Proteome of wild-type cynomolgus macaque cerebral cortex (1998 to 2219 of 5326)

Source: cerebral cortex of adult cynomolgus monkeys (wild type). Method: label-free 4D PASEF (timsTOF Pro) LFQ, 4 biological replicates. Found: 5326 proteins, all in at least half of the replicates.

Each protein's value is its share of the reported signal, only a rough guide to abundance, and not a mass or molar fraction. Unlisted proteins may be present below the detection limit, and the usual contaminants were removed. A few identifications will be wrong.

Rank	Gene	Accession	Description	Amount (ppm)	Seen in
1998	EGM_07846	G7PUL9	Protein phosphatase 1 regulatory subunit 1B	42	4/4
1999	PPP6C	A0A2K5UNZ2	Serine/threonine-protein phosphatase	42	4/4
2000	A0A7N9ICI6	A0A7N9ICI6	40S ribosomal protein S15	42	4/4
2001	A0A2K5X5D7	A0A2K5X5D7	Macaca fascicularis brain cDNA clone: QbsB-10684, similar to human GABA(A) receptor-associated protein like 1 (GABARAPL1), mRNA, RefSeq: NM_031412.1	42	4/4
2002	ARHGEF11	A0A7N9CFK6	Rho guanine nucleotide exchange factor 11	42	4/4
2003	A0A2K5UTJ8	A0A2K5UTJ8	ASD2 domain-containing protein	42	4/4
2004	EGM_10241	A0A7N9D6M9	UBC core domain-containing protein	42	4/4
2005	EGM_07936	G7PUU8	Polymerase I and transcript release factor	42	4/4
2006	EGM_12661	A0A7N9CGC0	3-hydroxyisobutyrate dehydrogenase	42	4/4
2007	EGM_02420	G7PH69	Bcl-2-like protein 13	41	4/4
2008	GABRB3	A0A2K5V8N5	Gamma-aminobutyric acid type A receptor subunit beta3	41	4/4
2009	COL11A2	A0A7N9D492	Vacuolar protein sorting-associated protein 52 homolog	41	4/4
2010	EGM_02307	G7PGX5	Secretogranin I	41	4/4
2011	PSMD5	Q5IFJ8	26S proteasome non-ATPase regulatory subunit 5	41	4/4
2012	EGM_05045	G7PMT2	DUF4592 domain-containing protein	41	4/4
2013	AGFG1	A0A2K5VY34	ArfGAP with FG repeats 1	41	4/4
2014	PFDN4	G7PFU5	Prefoldin subunit 4	41	4/4
2015	EGM_12647	A0A8J8YF88	gamma-glutamylcyclotransferase	41	4/4
2016	EGM_15297	G7P829	TIR domain-containing adapter molecule 2	41	4/4
2017	PITRM1	A0A2K5W861	Pitrilysin metalloproteinase 1	41	4/4
2018	CBX3	A0A2K5X776	Chromobox 3	41	4/4
2019	EGM_03428	A0A2K5X7K4	Arf-GAP with GTPase, ANK repeat and PH domain-containing protein 2	41	4/4
2020	SLC9A3R2	A0A2K5VMB7	SLC9A3 regulator 2	41	4/4
2021	NDUFV3	A0A2K5VN19	NADH dehydrogenase [ubiquinone] flavoprotein 3, mitochondrial	41	4/4
2022	TSC1	A0A2K5UDW1	TSC complex subunit 1	41	4/4
2023	ARFGEF1	A0A2K5URX1	ADP ribosylation factor guanine nucleotide exchange factor 1	41	4/4
2024	G7PT38	G7PT38	Charged multivesicular body protein 6	41	4/4
2025	EGM_05592	A0A2K5U0Z3	Mitochondrial import inner membrane translocase subunit	41	4/4
2026	CCAR2	A0A2K5VNW5	Cell cycle and apoptosis regulator 2	41	4/4
2027	SRP9	Q4R6I6	Signal recognition particle 9 kDa protein	41	4/4
2028	EGM_20765	A0A2K5WJH0	Sodium/hydrogen exchanger	41	4/4
2029	NUDT21	G7Q156	Cleavage and polyadenylation specificity factor subunit 5	41	4/4
2030	STRN3	A0A2K5UPH5	Striatin 3	40	4/4
2031	GYG1	Q4R4V7	Brain cDNA, clone: QtrA-13656, similar to human glycogenin (GYG)	40	4/4
2032	EDF1	G7NZL7	Endothelial differentiation related factor 1	40	4/4
2033	ZER1	A0A2K5WU31	Zyg-11 related cell cycle regulator	40	4/4
2034	CARM1	A0A7N9CKC6	Histone-arginine methyltransferase CARM1	40	4/4
2035	WASL	A0A2K5VG25	WASP like actin nucleation promoting factor	40	4/4
2036	PIR	G7Q298	Pirin	40	4/4
2037	TXN2	A0A2K5WG35	Thioredoxin 2	40	4/4
2038	EGM_06622	A0A2K5VRD6	LRRC8 pannexin-like TM region domain-containing protein	40	4/4
2039	SORD	Q4R639	Sorbitol dehydrogenase	40	4/4
2040	MRAS	G7P033	Muscle RAS oncogene homolog	40	4/4
2041	A0A2K5WNK2	A0A2K5WNK2	Laminin G domain-containing protein	40	4/4
2042	EGM_05670	G7PQA3	Arf-GAP domain-containing protein	40	4/4
2043	SF3B2	A0A2K5W9B4	Splicing factor 3b subunit 2	40	4/4
2044	EGM_10509	A0A2K5VRQ5	tRNA-nucleotidyltransferase 1, mitochondrial	40	4/4
2045	S100A16	G7NUG9	Protein S100	40	4/4
2046	MRE11	A0A7N9CPV5	Double-strand break repair protein	40	4/4
2047	CLIP2	A0A2K5UPL5	CAP-Gly domain containing linker protein 2	40	4/4
2048	AGPAT5	A0A2K5TMB4	1-acylglycerol-3-phosphate O-acyltransferase 5	40	4/4
2049	CPNE3	A0A2K5UVS8	Copine 3	39	4/4
2050	RTCA	Q4R3J0	RNA 3'-terminal phosphate cyclase	39	4/4
2051	PRKAG2	A0A2K5U3V3	Protein kinase AMP-activated non-catalytic subunit gamma 2	39	4/4
2052	APLP1	A0A2K5WNP9	Amyloid beta precursor like protein 1	39	4/4
2053	NUMB	A0A2K5WU50	Protein numb homolog	39	4/4
2054	TAF15	A0A2K5VXB4	TATA-box binding protein associated factor 15	39	4/4
2055	PRMT5	Q4R5M3	Protein arginine N-methyltransferase 5	39	4/4
2056	EGM_07756	G7PUF0	Serine/arginine-rich splicing factor 1	39	4/4
2057	EGM_13275	A0A2K5VB63	Acyl-coenzyme A thioesterase 13	39	4/4
2058	TIMM44	A0A2K5TJQ0	Mitochondrial import inner membrane translocase subunit TIM44	39	4/4
2059	SIRT5	G7P4G1	NAD-dependent protein deacylase sirtuin-5, mitochondrial	39	4/4
2060	APPL2	A0A2K5VI73	Adaptor protein, phosphotyrosine interacting with PH domain and leucine zipper 2	39	4/4
2061	CLVS2	Q95KF7	Clavesin-2	39	4/4
2062	KCNMA1	A0A2K5VSE3	Calcium-activated potassium channel subunit alpha-1	39	4/4
2063	EGM_08011	A0A2K5VNW9	Phosphoinositide phospholipase C	39	4/4
2064	SNRPD1	Q4R5F6	Small nuclear ribonucleoprotein Sm D1	39	4/4
2065	MAGI1	A0A2K5V2I2	Membrane associated guanylate kinase, WW and PDZ domain containing 1	39	4/4
2066	G7PXH6	G7PXH6	RRM domain-containing protein	39	4/4
2067	SRP14	Q4R5C7	Signal recognition particle 14 kDa protein	39	4/4
2068	PRPSAP1	A0A2K5U3D4	Phosphoribosyl pyrophosphate synthetase associated protein 1	38	4/4
2069	A0A2K5TSZ1	A0A2K5TSZ1	Macaca fascicularis brain cDNA clone: QmoA-11142, similar to human peptidase (mitochondrial processing) beta (PMPCB), mRNA, RefSeq: NM_004279.1	38	4/4
2070	EGM_12758	G7P1C2	Paraoxonase	38	4/4
2071	STK39	A0A7N9D853	non-specific serine/threonine protein kinase	38	4/4
2072	BCKDHA	Q8HXY4	2-oxoisovalerate dehydrogenase subunit alpha, mitochondrial	38	4/4
2073	EGM_13800	A0A2K5WN61	Malic enzyme	38	4/4
2074	UCHL3	A0A2K5U0K6	Ubiquitin carboxyl-terminal hydrolase	38	4/4
2075	DIP2A	A0A2K5WH50	Disco interacting protein 2 homolog A	38	4/4
2076	COQ5	A0A2K5WL38	2-methoxy-6-polyprenyl-1,4-benzoquinol methylase, mitochondrial	38	4/4
2077	NECAB1	A0A2K5V8J7	N-terminal EF-hand calcium binding protein 1	38	4/4
2078	CAMK1	G7NYU8	Calcium/calmodulin dependent protein kinase I	38	4/4
2079	FSD1L	A0A2K5U9Q2	Fibronectin type III and SPRY domain containing 1 like	38	4/4
2080	DMD	A0A2K5VTD2	Dystrophin	38	4/4
2081	EGM_20076	A0A7N9IHH4	Receptor expression-enhancing protein	38	4/4
2082	PSMD8	A0A7N9D2Y5	26S proteasome non-ATPase regulatory subunit 8	38	4/4
2083	PMM2	Q60HD6	Phosphomannomutase 2	38	4/4
2084	EPN2	A0A2K5WRE9	Epsin 2	38	4/4
2085	COL6A3	A0A2K5VFT0	Collagen type VI alpha 3 chain	38	4/4
2086	PDE12	A0A2K5USR6	Phosphodiesterase 12	38	4/4
2087	RAE1	Q4R6D2	mRNA export factor	38	4/4
2088	LGALS3	A0A7N9CYL1	Galectin	38	4/4
2089	I7GNA2	I7GNA2	Macaca fascicularis brain cDNA clone: QmoA-12108, similar to human cytochrome b5 outer mitochondrial membrane(CYB5-M), mRNA, RefSeq: NM_030579.1	38	4/4
2090	EGM_03722	G7PI54	NIF system FeS cluster assembly NifU N-terminal domain-containing protein	38	4/4
2091	PFKFB2	G7NUP7	6-phosphofructo-2-kinase/fructose-2,6-biphosphatase 2	38	4/4
2092	EGM_09760	G7PXN2	B30.2/SPRY domain-containing protein	38	4/4
2093	EGM_13945	A0A2K5U6J0	Utrophin	38	4/4
2094	CACNA1E	A0A2K5TTQ0	Voltage-dependent R-type calcium channel subunit alpha	38	4/4
2095	I7GAW8	I7GAW8	Macaca fascicularis brain cDNA clone: QtrA-16272, similar to human centrin, EF-hand protein, 2 (CETN2), mRNA, RefSeq: NM_004344.1	38	4/4
2096	MEAK7	A0A2K5WEG9	MTOR associated protein, eak-7 homolog	38	4/4
2097	FAM241B	A0A2K5V1N9	Family with sequence similarity 241 member B	38	4/4
2098	GNG10	A0A2K5WY75	Guanine nucleotide-binding protein subunit gamma	37	4/4
2099	EGM_01458	A0A8J8YAV5	SLIT-ROBO Rho GTPase-activating protein 2	37	4/4
2100	TSFM	A0A2K5U4P1	Elongation factor Ts, mitochondrial	37	4/4
2101	EGM_10566	A0A2K5UAM3	ADP-ribosylation factor	37	4/4
2102	EGM_06643	A0A2K5VJW4	Large ribosomal subunit protein uL29	37	4/4
2103	SARS2	A0A2K5V9Y5	serine--tRNA ligase	37	4/4
2104	AK2	A0A7N9CVL8	Adenylate kinase 2, mitochondrial	37	4/4
2105	DDX19B	A0A2K5UT74	DEAD-box helicase 19A	37	4/4
2106	PSMD10	A0A2K5WPM7	Proteasome 26S subunit, non-ATPase 10	37	4/4
2107	TDRD7	A0A7N9IFD5	Tudor domain-containing protein 7	37	4/4
2108	ABCE1	A0A2K5TSR5	ATP binding cassette subfamily E member 1	37	4/4
2109	PDE4B	A0A2K5U5Z5	Phosphodiesterase	37	4/4
2110	ARPP21	A0A2K5VWB5	cAMP regulated phosphoprotein 21	37	4/4
2111	EGM_19112	G7Q3J0	WD repeat-containing protein 44	37	4/4
2112	PRKCB	A0A2K5UT59	Protein kinase C	37	4/4
2113	LRIG1	A0A2K5V8P0	Leucine rich repeats and immunoglobulin like domains 1	37	4/4
2114	RALGAPB	A0A2K5WZD4	Ral GTPase activating protein non-catalytic subunit beta	37	4/4
2115	EGM_20190	A0A2K5W2B7	Stearoyl-CoA desaturase 5	37	4/4
2116	EGM_09962	G7PY61	U1 small nuclear ribonucleoprotein 70 kDa	37	4/4
2117	MAP4K4	A0A2K5VBH1	Mitogen-activated protein kinase kinase kinase kinase 4	36	4/4
2118	EGM_11097	A0A2K5UX88	C2 domain-containing protein	36	4/4
2119	A0A7N9CGU5	A0A7N9CGU5	Macaca fascicularis brain cDNA clone: QflA-23935, similar to human HP1-BP74 (HP1-BP74), mRNA, RefSeq: NM_016287.1	36	4/4
2120	EGM_15907	G7PB61	E3 ubiquitin-protein ligase	36	4/4
2121	A0A2K5WDB1	A0A2K5WDB1	PABS domain-containing protein	36	4/4
2122	EGM_05266	A0A2K5VN84	GH18 domain-containing protein	36	4/4
2123	PSMB2	A0A7N9DA15	Proteasome subunit beta	36	4/4
2124	PSMA2	A0A7N9CBV7	Proteasome 20S subunit alpha 2	36	4/4
2125	EGM_10251	G7NZ49	1,4-alpha-glucan branching enzyme	36	4/4
2126	LNPK	A0A2K5TXW3	Endoplasmic reticulum junction formation protein lunapark	36	4/4
2127	SCARB2	A0A2K5X396	Scavenger receptor class B member 2	36	4/4
2128	MAP7D2	A0A7N9CXU5	MAP7 domain containing 2	36	4/4
2129	CCDC136	A0A7N9CDE8	Coiled-coil domain containing 136	36	4/4
2130	EGM_05337	G7PP51	carnitine O-palmitoyltransferase	36	4/4
2131	EIF3E	Q4R6G8	Eukaryotic translation initiation factor 3 subunit E	36	4/4
2132	GTPBP1	A0A2K5TMJ7	GTP binding protein 1	36	4/4
2133	A0A2K5VIF3	A0A2K5VIF3	Macaca fascicularis brain cDNA clone: QtrA-18777, similar to human nucleolar protein 3 (apoptosis repressor with CARDdomain) (NOL3), mRNA, RefSeq: NM_003946.3	36	4/4
2134	TUBA8	A0A2K5TTU1	Tubulin alpha chain	36	4/4
2135	UQCC1	A0A2K5WI17	Ubiquinol-cytochrome c reductase complex assembly factor 1	36	4/4
2136	MAGOH	G7NVQ3	Mago homolog, exon junction complex subunit	36	4/4
2137	EGM_03877	G7PJ94	GOLD domain-containing protein	36	4/4
2138	EFTUD2	G7PV09	116 kDa U5 small nuclear ribonucleoprotein component	36	4/4
2139	EGM_16757	A0A2K5U7Z7	PH domain-containing protein	36	3/4
2140	ADSL	Q8HXY5	Adenylosuccinate lyase	36	4/4
2141	APLP2	A0A7N9D7L5	Amyloid beta precursor like protein 2	36	4/4
2142	ACAN	A0A2K5UIB2	Aggrecan	35	4/4
2143	DNAJC11	A0A2K5WHV1	DnaJ heat shock protein family (Hsp40) member C11	35	4/4
2144	EGM_07017	G7PSD9	Ran-binding protein 6	35	4/4
2145	MACROD1	A0A2K5UAE5	Mono-ADP ribosylhydrolase 1	35	4/4
2146	SYT12	A0A7N9IGT6	Synaptotagmin 12	35	4/4
2147	A0A2K5VWY8	A0A2K5VWY8	Macaca fascicularis brain cDNA clone: QbsB-10735, similar to human GDP-mannose pyrophosphorylase A (GMPPA), transcriptvariant 1, mRNA, RefSeq: NM_013335.2	35	4/4
2148	PPM1B	G7PM43	protein-serine/threonine phosphatase	35	4/4
2149	PDK2	Q4R567	Protein-serine/threonine kinase	35	4/4
2150	EVI5L	A0A2K5WRE2	Ecotropic viral integration site 5 like	35	4/4
2151	EGM_18074	A0A2K5V9L4	Calcium uniporter protein	35	4/4
2152	BCAS3	A0A7N9D5W3	BCAS3 microtubule associated cell migration factor	35	4/4
2153	EGM_21053	G8F5S8	Epoxide hydrolase	35	4/4
2154	SLC2A13	A0A7N9DEX4	Solute carrier family 2 member 13	35	4/4
2155	LRSAM1	A0A7N9CIP8	Leucine rich repeat and sterile alpha motif containing 1	35	4/4
2156	FUBP3	A0A7N9D5F2	Far upstream element binding protein 3	35	4/4
2157	TMEM222	G7NWT9	Transmembrane protein 222	35	4/4
2158	EGM_17108	A0A2K5VMD7	EF-hand domain-containing family member A2	35	4/4
2159	RAB5A	P61271	Ras-related protein Rab-5A	35	4/4
2160	GGT7	A0A7N9CQX9	Glutathione hydrolase	35	4/4
2161	PTPN9	A0A2K5TJI3	Protein tyrosine phosphatase non-receptor type 9	35	4/4
2162	GLRX	A0A2K5U530	Glutaredoxin-1	35	4/4
2163	GRIA1	Q38PU8	Glutamate receptor 1	35	4/4
2164	RIC8A	Q4R720	Chaperone Ric-8A	35	4/4
2165	CAPRIN1	A0A2K5TJX7	Cell cycle associated protein 1	35	4/4
2166	PEX5L	G7NZ25	Peroxisomal biogenesis factor 5 like	35	4/4
2167	EIF3M	A0A2K5TRB4	Eukaryotic translation initiation factor 3 subunit M	35	4/4
2168	NT5E	A0A2K5V5U7	5-nucleotidase	35	4/4
2169	EGM_03938	A0A2K5W3X5	EGF-like domain-containing protein	35	4/4
2170	ADAR	A0A2K5W975	Adenosine deaminase RNA specific	35	4/4
2171	G7P8B0	G7P8B0	Guided entry of tail-anchored proteins factor	34	4/4
2172	EGM_04819	G7PM88	polyribonucleotide nucleotidyltransferase	34	4/4
2173	NOVA1	Q2PFW9	RNA-binding protein Nova-1	34	4/4
2174	ADGRB3	A0A2K5WCB3	Adhesion G protein-coupled receptor B3	34	4/4
2175	EGM_19122	G7Q3J8	Membrane-associated progesterone receptor component 1	34	4/4
2176	SNRPA	G7PXM6	U1 small nuclear ribonucleoprotein A	34	4/4
2177	SEC23IP	A0A2K5W124	SEC23 interacting protein	34	4/4
2178	ACAP2	A0A7N9CQ93	Arf-GAP with coiled-coil, ANK repeat and PH domain-containing protein	34	4/4
2179	ACSBG1	Q4R4P9	Long-chain-fatty-acid--CoA ligase ACSBG1	34	4/4
2180	CCDC22	A0A7N9CG45	Coiled-coil domain-containing protein 22	34	4/4
2181	EPS15	A0A2K5VKA6	Epidermal growth factor receptor pathway substrate 15	34	4/4
2182	EGM_11365	A0A2K5V883	ABC transporter domain-containing protein	34	4/4
2183	MT1E	G7Q165	Metallothionein	34	4/4
2184	A0A2K5TVR3	A0A2K5TVR3	FAM21/CAPZIP domain-containing protein	34	4/4
2185	EGM_08282	A0A2K5U747	RRM domain-containing protein	34	4/4
2186	G7PP62	G7PP62	Aldehyde dehydrogenase	34	4/4
2187	COA6	A0A2K5U551	Cytochrome c oxidase assembly factor 6	34	4/4
2188	EGM_01267	A0A2K5VWH5	Peroxisomal biogenesis factor 19	34	4/4
2189	GRM5	A0A2K5WGV3	Glutamate metabotropic receptor 5	34	4/4
2190	RTN4RL2	A0A2K5WNL6	Reticulon 4 receptor like 2	34	4/4
2191	EGM_14264	A0A2K5WB33	RNA helicase	34	4/4
2192	PYM1	G7PIF7	PYM homolog 1, exon junction complex associated factor	34	4/4
2193	CMBL	G7P784	Carboxymethylenebutenolidase homolog	34	4/4
2194	GAMT	A0A2K5WVF9	Guanidinoacetate N-methyltransferase	34	4/4
2195	PTPRN	A0A2K5UNB7	Protein tyrosine phosphatase receptor type N	34	4/4
2196	NT5DC1	A0A2K5WKB7	5-nucleotidase domain containing 1	34	4/4
2197	EGM_10365	G7NXM9	Non-histone chromosomal protein HMG-17	34	4/4
2198	EGM_16575	G7PA54	60S ribosomal protein L21	34	4/4
2199	TMEM35A	Q4R5F4	Novel acetylcholine receptor chaperone	34	4/4
2200	EIF3F	Q4R5B8	Eukaryotic translation initiation factor 3 subunit F	34	4/4
2201	BCR	A0A2K5VN26	BCR activator of RhoGEF and GTPase	34	4/4
2202	SNX27	A0A2K5UQJ5	Sorting nexin 27	34	4/4
2203	CCDC50	A0A2K5TQW4	Coiled-coil domain containing 50	34	4/4
2204	NISCH	A0A2K5UNA4	Nischarin	34	4/4
2205	KPNA3	A0A2K5VDC0	Importin subunit alpha	33	4/4
2206	LUZP1	A0A2K5U6M8	Leucine zipper protein 1	33	4/4
2207	EGM_05447	G7PPJ5	Vacuolar protein sorting-associated protein 51 homolog	33	4/4
2208	EGM_07708	G7PUA5	Leucine-rich repeat-containing protein 59	33	4/4
2209	TPRG1L	A0A7N9DGZ0	Tumor protein p63 regulated 1 like	33	4/4
2210	KIFAP3	A0A2K5USN7	Kinesin associated protein 3	33	4/4
2211	A0A2K5VSR0	A0A2K5VSR0	SAP domain containing ribonucleoprotein	33	4/4
2212	EGM_03639	A0A2K5V6U7	Cell division protein kinase 17	33	4/4
2213	CLDND1	Q4R4Z3	Claudin domain-containing protein 1	33	3/4
2214	C2CD5	A0A2K5WI99	C2 calcium dependent domain containing 5	33	4/4
2215	EGM_20464	A0A2K5X1Z0	Sushi domain-containing protein	33	4/4
2216	ETF1	A0A2K5WYH8	Eukaryotic peptide chain release factor subunit 1	33	4/4
2217	RALGAPA1	A0A7N9D8M7	Ral GTPase activating protein catalytic subunit alpha 1	33	4/4
2218	SERPINB9	A0A2K5VZ63	Serpin family B member 9	33	4/4
2219	EGM_08351	A0A8J8YIG2	Wiskott-Aldrich syndrome protein family member	33	4/4